# Chlorocebus sabaeus CAVIN1, Caveolae associated protein 1 [A0A0D9S1T8]

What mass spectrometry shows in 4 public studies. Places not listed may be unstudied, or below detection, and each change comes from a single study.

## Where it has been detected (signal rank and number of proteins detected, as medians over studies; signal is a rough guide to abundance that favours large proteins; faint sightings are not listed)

Vero E6 cells	no. 210 of 5100 (2 studies, 200 to 220)
Vero E6 cells (Chlorocebus sabaeus with Severe acute respiratory syndrome coronavirus 2)	no. 400 of 4400 (3 studies, 150 to 2400)
COS-7 cells	no. 750 of 7900 (1 study)